Title: CLCC1 (Chloride channel CLIC-like protein 1) in Chlorocebus sabaeus

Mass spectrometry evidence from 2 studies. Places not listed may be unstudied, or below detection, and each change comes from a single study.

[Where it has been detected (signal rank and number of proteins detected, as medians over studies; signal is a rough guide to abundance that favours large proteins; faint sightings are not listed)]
- COS-7 cells — rank 2900 of 7900 (1 study)
- Vero E6 cells — rank 2800 of 6100 (1 study)
- Vero E6 cells (Chlorocebus sabaeus with Severe acute respiratory syndrome coronavirus 2) — rank 3300 of 6100 (1 study)